Stanniocalcin 2 (STC2) in Bos taurus [E1B8P3]

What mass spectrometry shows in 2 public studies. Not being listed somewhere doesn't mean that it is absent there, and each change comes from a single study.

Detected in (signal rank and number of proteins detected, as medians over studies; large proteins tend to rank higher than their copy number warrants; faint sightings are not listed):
vitreous humor  #460 of 1200 (1 study)

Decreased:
culture medium of knee articular cartilage explants from 1-2-week-old calves | TNFα/IL-6/sIL-6R cytokines vs untreated | 3.1-fold (n=3)
culture medium of knee articular cartilage explants from 1-2-week-old calves | injury plus cytokines vs untreated | 2.2-fold (n=3)